== CHLRE_09g392282v5 (Uncharacterized protein), Chlamydomonas reinhardtii ==

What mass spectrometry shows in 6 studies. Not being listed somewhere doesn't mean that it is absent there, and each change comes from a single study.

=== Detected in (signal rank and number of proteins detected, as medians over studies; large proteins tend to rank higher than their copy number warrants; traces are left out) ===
- cultured cells: #1500 of 4000 (4 studies, 960 to 4000)

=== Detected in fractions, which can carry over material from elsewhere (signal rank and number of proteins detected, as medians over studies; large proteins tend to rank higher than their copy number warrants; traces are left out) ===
- cultured cells, cilia: #10 of 820 (1 study)
- cilia: #96 of 1100 (1 study)